LAS1L (Uncharacterized protein), Gallus gallus

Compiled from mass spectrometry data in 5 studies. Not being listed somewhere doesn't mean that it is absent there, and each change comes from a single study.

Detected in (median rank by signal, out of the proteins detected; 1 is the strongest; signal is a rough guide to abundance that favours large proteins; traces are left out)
chondrogenic micromass culture | rank 1800 of 5900 (1 study)
DT40 cells | rank 2900 of 5100 (2 studies, 2500 to 3300)
brain | rank 3900 of 6300 (1 study)
midbrain | rank 4000 of 5800 (1 study)

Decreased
day 15 vs day 1 of chondrogenic culture — chondrogenic micromass cultures from chicken embryonic limb bud chondroprogenitor cells — 1.8-fold (n=3)